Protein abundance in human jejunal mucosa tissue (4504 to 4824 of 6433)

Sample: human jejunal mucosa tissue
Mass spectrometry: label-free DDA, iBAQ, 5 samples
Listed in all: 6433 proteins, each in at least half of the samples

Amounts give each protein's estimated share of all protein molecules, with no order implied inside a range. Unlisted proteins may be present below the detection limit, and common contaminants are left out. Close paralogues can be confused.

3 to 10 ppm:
symbol	protein
AAGAB	Alpha- and gamma-adaptin-binding protein p34
AAMP	Angio-associated migratory cell protein
AASDHPPT	L-aminoadipate-semialdehyde dehydrogenase-phosphopantetheinyl transferase
AATF	Protein AATF
ABCD4	Lysosomal cobalamin transporter ABCD4
ABTB2	Ankyrin repeat and BTB/POZ domain-containing protein 2
AEBP1	Adipocyte enhancer-binding protein 1
AGO2	Protein argonaute-2
AKAP8	A-kinase anchor protein 8
ALG6	Dolichyl pyrophosphate Man9GlcNAc2 alpha-1,3-glucosyltransferase
ALG8	Dolichyl pyrophosphate Glc1Man9GlcNAc2 alpha-1,3-glucosyltransferase
ALKBH4	Alpha-ketoglutarate-dependent dioxygenase alkB homolog 4
ANKRD54	Ankyrin repeat domain-containing protein 54
ANKZF1	tRNA endonuclease ANKZF1
APIP	Methylthioribulose-1-phosphate dehydratase
APOBEC3B	DNA dC->dU-editing enzyme APOBEC-3B
APOBEC3C	DNA dC->dU-editing enzyme APOBEC-3C
ARHGEF35	Rho guanine nucleotide exchange factor 35
ARID1A	AT-rich interactive domain-containing protein 1A
ARIH2	E3 ubiquitin-protein ligase ARIH2
ASCC1	Activating signal cointegrator 1 complex subunit 1
ASPA	Aspartoacylase
ATG16L1	Autophagy-related protein 16-1
ATP6V0A2	V-type proton ATPase 116 kDa subunit a 2
ATP6V0D2	V-type proton ATPase subunit d 2
AVEN	Cell death regulator Aven
BORCS5	BLOC-1-related complex subunit 5
BYSL	Bystin
C1orf122	Uncharacterized protein C1orf122
C1R	Complement C1r subcomponent
C2CD5	C2 domain-containing protein 5
C8orf33	UPF0488 protein C8orf33
CA4	Carbonic anhydrase 4
CALCOCO2	Calcium-binding and coiled-coil domain-containing protein 2
CAPN7	Calpain-7
CCDC127	Coiled-coil domain-containing protein 127
CCDC86	Coiled-coil domain-containing protein 86
CD320	CD320 antigen
CD3G	T-cell surface glycoprotein CD3 gamma chain
CDA	Cytidine deaminase
CDC42BPG	Serine/threonine-protein kinase MRCK gamma
CDCP1	CUB domain-containing protein 1
CDKN1A	Cyclin-dependent kinase inhibitor 1
CFDP1	Craniofacial development protein 1
CGGBP1	CGG triplet repeat-binding protein 1
CHMP2B	Charged multivesicular body protein 2b
CHRAC1	Chromatin accessibility complex protein 1
CLCC1	Chloride channel CLIC-like protein 1
CLCN5	H(+)/Cl(-) exchange transporter 5
CLTCL1	Clathrin heavy chain 2
CNKSR1	Connector enhancer of kinase suppressor of ras 1
CNOT10	CCR4-NOT transcription complex subunit 10
CNOT3	CCR4-NOT transcription complex subunit 3
COIL	Coilin
COQ10B	Coenzyme Q-binding protein COQ10 homolog B, mitochondrial
Cpeb4	Cytoplasmic polyadenylation element-binding protein 4
CPN2	Carboxypeptidase N subunit 2
CPTP	Ceramide-1-phosphate transfer protein
CRB3	Protein crumbs homolog 3
CRBN	Protein cereblon
CRTC2	CREB-regulated transcription coactivator 2
CRYM	Ketimine reductase mu-crystallin
CTSL	Procathepsin L
CUL4B	Cullin-4B
DCP1A	mRNA-decapping enzyme 1A
DDX28	Probable ATP-dependent RNA helicase DDX28
DEF6	Differentially expressed in FDCP 6 homolog
DENND10/DENND10P1	DENN domain-containing protein 10
DFFB	DNA fragmentation factor subunit beta
DHX36	ATP-dependent DNA/RNA helicase DHX36
DIS3	Exosome complex exonuclease RRP44
DLG3	Disks large homolog 3
DLGAP4	Disks large-associated protein 4
DNAJB4	DnaJ homolog subfamily B member 4
DNAJB6	DnaJ homolog subfamily B member 6
DNAJC17	DnaJ homolog subfamily C member 17
DOCK6	Dedicator of cytokinesis protein 6
DPH5	Diphthine methyl ester synthase
DTX3L	E3 ubiquitin-protein ligase DTX3L
EARS2	Nondiscriminating glutamyl-tRNA synthetase EARS2, mitochondrial
EIF1AD	Probable RNA-binding protein EIF1AD
ENG	Endoglin
EP300	Histone acetyltransferase p300
Ephb2	Ephrin type-B receptor 2
EPM2AIP1	EPM2A-interacting protein 1
EPN3	Epsin-3
ERAL1	GTPase Era, mitochondrial
ESRP2	Epithelial splicing regulatory protein 2
ETFRF1	Electron transfer flavoprotein regulatory factor 1
EXOC1	Exocyst complex component 1
EXOC2	Exocyst complex component 2
FAM83B	Protein FAM83B
FBXO3	F-box only protein 3
FBXO6	F-box only protein 6
FCHSD1	F-BAR and double SH3 domains protein 1
FERMT1	Fermitin family homolog 1
FGD4	FYVE, RhoGEF and PH domain-containing protein 4
FHOD1	FH1/FH2 domain-containing protein 1
FKBP9	Peptidyl-prolyl cis-trans isomerase FKBP9
FMO4	Dimethylaniline monooxygenase [N-oxide-forming] 4
FMOD	Fibromodulin
FMR1	Fragile X messenger ribonucleoprotein 1
FUT8	Alpha-(1,6)-fucosyltransferase
GATB	Glutamyl-tRNA(Gln) amidotransferase subunit B, mitochondrial
GDE1	Glycerophosphodiester phosphodiesterase 1
GGCX	Vitamin K-dependent gamma-carboxylase
GLUL	Glutamine synthetase
GMIP	GEM-interacting protein
GNL3	Guanine nucleotide-binding protein-like 3
GOLGA3	Golgin subfamily A member 3
GRAMD4	GRAM domain-containing protein 4
GRK6	G protein-coupled receptor kinase 6
GTF2E1	General transcription factor IIE subunit 1
GTF2F1	General transcription factor IIF subunit 1
HNRNPLL	Heterogeneous nuclear ribonucleoprotein L-like
IGFBP3	Insulin-like growth factor-binding protein 3
IGHV5-51	Immunoglobulin heavy variable 5-51
IKBKG	NF-kappa-B essential modulator
INPP4B	Inositol polyphosphate 4-phosphatase type II
ITIH2	Inter-alpha-trypsin inhibitor heavy chain H2
IVNS1ABP	Influenza virus NS1A-binding protein
JUND	Transcription factor JunD
KALRN	Kalirin
KDF1	Keratinocyte differentiation factor 1
KIF1C	Kinesin-like protein KIF1C
L1CAM	Neural cell adhesion molecule L1
LCK	Tyrosine-protein kinase Lck
LMBRD2	G-protein coupled receptor-associated protein LMBRD2
LYRM1	LYR motif-containing protein 1
MAP3K2	Mitogen-activated protein kinase kinase kinase 2
MCUR1	Mitochondrial calcium uniporter regulator 1
MEAK7	MTOR-associated protein MEAK7
Med8	Mediator of RNA polymerase II transcription subunit 8
METTL17	Ribosome assembly protein METTL17, mitochondrial
METTL3	N(6)-adenosine-methyltransferase catalytic subunit METTL3
MGAT3	Beta-1,4-mannosyl-glycoprotein 4-beta-N-acetylglucosaminyltransferase
MOCOS	Molybdenum cofactor sulfurase
MPG	DNA-3-methyladenine glycosylase
MRE11	Double-strand break repair protein MRE11
MRM3	rRNA methyltransferase 3, mitochondrial
MRTO4	mRNA turnover protein 4 homolog
MSH6	DNA mismatch repair protein Msh6
MST1/MST1L	Hepatocyte growth factor-like protein
MSTO1	Protein misato homolog 1
MTMR14	Phosphatidylinositol-3,5-bisphosphate 3-phosphatase MTMR14
MYO1B	Unconventional myosin-Ib
MYO1F	Unconventional myosin-If
MYO1G	Unconventional myosin-Ig
NAA25	N-alpha-acetyltransferase 25, NatB auxiliary subunit
NACC1	Nucleus accumbens-associated protein 1
NCAM1	Neural cell adhesion molecule 1
NCF1/NCF1B/NCF1C	Neutrophil cytosol factor 1
NDUFAF5	Arginine-hydroxylase NDUFAF5, mitochondrial
NEDD4L	E3 ubiquitin-protein ligase NEDD4-like
NFKB2	Nuclear factor NF-kappa-B p100 subunit
NIFK	MKI67 FHA domain-interacting nucleolar phosphoprotein
NOC2L	Nucleolar complex protein 2 homolog
NOLC1	Nucleolar and coiled-body phosphoprotein 1
NPC1	NPC intracellular cholesterol transporter 1
NUDT14	Uridine diphosphate glucose pyrophosphatase NUDT14
NUP153	Nuclear pore complex protein Nup153
NUP214	Nuclear pore complex protein Nup214
NUP42	Nucleoporin NUP42
OAS2	2'-5'-oligoadenylate synthase 2
OCRL	Inositol polyphosphate 5-phosphatase OCRL
OGA	Protein O-GlcNAcase
OSBPL11	Oxysterol-binding protein-related protein 11
P2RX4	P2X purinoceptor 4
P4HA1	Prolyl 4-hydroxylase subunit alpha-1
PALS1	Protein PALS1
PANK3	Pantothenate kinase 3
PAPOLA	Poly(A) polymerase alpha
PARN	Poly(A)-specific ribonuclease PARN
PARP14	Protein mono-ADP-ribosyltransferase PARP14
PARP9	Protein mono-ADP-ribosyltransferase PARP9
PARVG	Gamma-parvin
PCIF1	mRNA (2'-O-methyladenosine-N(6)-)-methyltransferase
PDE3A	cGMP-inhibited 3',5'-cyclic phosphodiesterase 3A
PDPK1/PDPK2P	3-phosphoinositide-dependent protein kinase 1
PDS5B	Sister chromatid cohesion protein PDS5 homolog B
PDSS2	All trans-polyprenyl-diphosphate synthase PDSS2
PELO	Protein pelota homolog
PGS1	CDP-diacylglycerol--glycerol-3-phosphate 3-phosphatidyltransferase, mitochondrial
PHKA2	Phosphorylase b kinase regulatory subunit alpha, liver isoform
PHYH	Phytanoyl-CoA dioxygenase, peroxisomal
PI4K2B	Phosphatidylinositol 4-kinase type 2-beta
PIP4P1	Type 1 phosphatidylinositol 4,5-bisphosphate 4-phosphatase
PITPNM1	Membrane-associated phosphatidylinositol transfer protein 1
PKN1	Serine/threonine-protein kinase N1
PLCD1	1-phosphatidylinositol 4,5-bisphosphate phosphodiesterase delta-1
PLEKHO2	Pleckstrin homology domain-containing family O member 2
PLPP3	Phospholipid phosphatase 3
PODXL	Podocalyxin
PPBP	Platelet basic protein
PPFIA1	Liprin-alpha-1
Ppig	Peptidyl-prolyl cis-trans isomerase G
PPIP5K1	Inositol hexakisphosphate and diphosphoinositol-pentakisphosphate kinase 1
PPP1R18	Phostensin
PPP1R9B	Neurabin-2
PRCC	Proline-rich protein PRCC
PRP4K	Serine/threonine-protein kinase PRP4 homolog
PRPF3	U4/U6 small nuclear ribonucleoprotein Prp3
PRPF31	U4/U6 small nuclear ribonucleoprotein Prp31
PRPF39	Pre-mRNA-processing factor 39
PRR5	Proline-rich protein 5
PTDSS2	Phosphatidylserine synthase 2
PTK6	Protein-tyrosine kinase 6
PTPRE	Receptor-type tyrosine-protein phosphatase epsilon
PUM3	Pumilio homolog 3
PWP2	Periodic tryptophan protein 2 homolog
PYGL	Glycogen phosphorylase, liver form
QRSL1	Glutamyl-tRNA(Gln) amidotransferase subunit A, mitochondrial
RAB11FIP1	Rab11 family-interacting protein 1
RAB24	Ras-related protein Rab-24
RAD9A	Cell cycle checkpoint control protein RAD9A
RBM12B	RNA-binding protein 12B
RBM27	RNA-binding protein 27
RBM7	RNA-binding protein 7
RENBP	N-acylglucosamine 2-epimerase
RFC3	Replication factor C subunit 3
RFLNA	Refilin-A
RHPN2	Rhophilin-2
RIN1	Ras and Rab interactor 1
RIOK3	Serine/threonine-protein kinase RIO3
RMND5A	E3 ubiquitin-protein transferase RMND5A
RNF121	E3 ubiquitin ligase RNF121
RNF123	E3 ubiquitin-protein ligase RNF123
RNF14	E3 ubiquitin-protein ligase RNF14
RNF7	RING-box protein 2
RPP30	Ribonuclease P protein subunit p30
Rps6kb1	Ribosomal protein S6 kinase beta-1
RRP8	Ribosomal RNA-processing protein 8
RSPRY1	RING finger and SPRY domain-containing protein 1
RTF2	Replication termination factor 2
SAP130	Histone deacetylase complex subunit SAP130
SCYL3	Protein-associating with the carboxyl-terminal domain of ezrin
SERPINB8	Serpin B8
SETD9	SET domain-containing protein 9
SH3D19	SH3 domain-containing protein 19
SLC19A3	Thiamine transporter 2
SLC25A16	Solute carrier family 25 member 16
Slc25a36	Solute carrier family 25 member 36
SLC25A40	Mitochondrial glutathione transporter SLC25A40
SLC26A2	Sulfate transporter
SLC28A2	Sodium/nucleoside cotransporter 2
SLC30A5	Proton-coupled zinc antiporter SLC30A5
SLC35A1	CMP-sialic acid transporter
SLC35A3	UDP-N-acetylglucosamine transporter
SLC35B3	Adenosine 3'-phospho 5'-phosphosulfate transporter 2
SLC4A7	Sodium bicarbonate cotransporter 3
SLC7A5	Large neutral amino acids transporter small subunit 1
SMAP2	Stromal membrane-associated protein 2
SMCHD1	Structural maintenance of chromosomes flexible hinge domain-containing protein 1
SMYD5	Protein-lysine N-trimethyltransferase SMYD5
SNTB1	Beta-1-syntrophin
SRA1	Steroid receptor RNA activator 1
ST6GALNAC1	Alpha-N-acetylgalactosaminide alpha-2,6-sialyltransferase 1
STK38L	Serine/threonine-protein kinase 38-like
STX18	Syntaxin-18
STXBP6	Syntaxin-binding protein 6
SYMPK	Symplekin
SYNM	Synemin
TAF8	Transcription initiation factor TFIID subunit 8
TBC1D2	TBC1 domain family member 2A
TBL3	Transducin beta-like protein 3
TCOF1	Treacle protein
TEX10	Testis-expressed protein 10
TGOLN2	Trans-Golgi network integral membrane protein 2
THOC2	THO complex subunit 2
TLN2	Talin-2
TM9SF1	Transmembrane 9 superfamily member 1
TMC5	Transmembrane channel-like protein 5
TMEM165	Putative divalent cation/proton antiporter TMEM165
TMEM184C	Transmembrane protein 184C
TMEM9B	Transmembrane protein 9B
TNFAIP2	Tumor necrosis factor alpha-induced protein 2
TNIP2	TNFAIP3-interacting protein 2
TNK1	Non-receptor tyrosine-protein kinase TNK1
TNPO2	Transportin-2
TOP1MT	DNA topoisomerase I, mitochondrial
TRAF6	TNF receptor-associated factor 6
TRBC1/TRBC2/TRB	T cell receptor beta constant 1
TRIAP1	TP53-regulated inhibitor of apoptosis 1
TRIP6	Thyroid receptor-interacting protein 6
TRMT11	tRNA (guanine(10)-N(2))-methyltransferase TRMT11
TRMT1L	tRNA (guanine(27)-N(2))-dimethyltransferase
TTYH3	Protein tweety homolog 3
TVP23B/TVP23C	Golgi apparatus membrane protein TVP23 homolog B
TXNDC9	Thioredoxin domain-containing protein 9
Ube2h	Ubiquitin-conjugating enzyme E2 H
UBE4B	Ubiquitin conjugation factor E4 B
UBL7	Ubiquitin-like protein 7
UBXN7	UBX domain-containing protein 7
UEVLD	Ubiquitin-conjugating enzyme E2 variant 3
UGT1A5	UDP-glucuronosyltransferase 1A5
ULK3	Serine/threonine-protein kinase ULK3
UNC13D	Protein unc-13 homolog D
UNC93A	Protein unc-93 homolog A
USP12	Ubiquitin carboxyl-terminal hydrolase 12
USP19	Ubiquitin carboxyl-terminal hydrolase 19
UTRN	Utrophin
VCPIP1	Deubiquitinating protein VCPIP1
VIPAS39	Spermatogenesis-defective protein 39 homolog
VIRMA	Protein virilizer homolog
VPS13C	Intermembrane lipid transfer protein VPS13C
VTI1B	Vesicle transport through interaction with t-SNAREs homolog 1B
WASHC2A	WASH complex subunit 2A
XPO5	Exportin-5
Yeats4	YEATS domain-containing protein 4
YME1L1	ATP-dependent zinc metalloprotease YME1L1
Ypel5	Protein yippee-like 5
YTHDC2	3'-5' RNA helicase YTHDC2
ZBTB7A	Zinc finger and BTB domain-containing protein 7A
ZC3H14	Zinc finger CCCH domain-containing protein 14
ZC3HC1	Zinc finger C3HC-type protein 1
ZDHHC3	Palmitoyltransferase ZDHHC3
ZFAND2B	AN1-type zinc finger protein 2B
ZFP36L2	mRNA decay activator protein ZFP36L2
ZFP91	E3 ubiquitin-protein ligase ZFP91
ZNF384	Zinc finger protein 384
ZNF787	Zinc finger protein 787